Felis catus RPS11 (Small ribosomal subunit protein uS17)

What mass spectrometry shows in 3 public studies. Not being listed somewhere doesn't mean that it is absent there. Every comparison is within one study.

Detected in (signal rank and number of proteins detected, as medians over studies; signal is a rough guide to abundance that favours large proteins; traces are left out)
- connective tissue	#600 of 1800 (1 study)
- renal medulla	#860 of 2400 (1 study)
- skeletal muscle	#950 of 2100 (1 study)
- renal cortex	#1200 of 2600 (1 study)
- oocytes	#1600 of 3200 (1 study)